## NADH-ubiquinone oxidoreductase 75 kDa subunit, mitochondrial (ROHU_015528) in Labeo rohita

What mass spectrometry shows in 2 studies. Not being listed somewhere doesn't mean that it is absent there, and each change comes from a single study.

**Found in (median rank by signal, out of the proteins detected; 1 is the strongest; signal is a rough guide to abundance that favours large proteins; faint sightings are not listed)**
• kidney [rank 61 of 820 (1 study)]
• kidney (Labeo rohita with Edwardsiella tarda) [rank 80 of 660 (1 study)]
• intestine [rank 190 of 2000 (1 study)]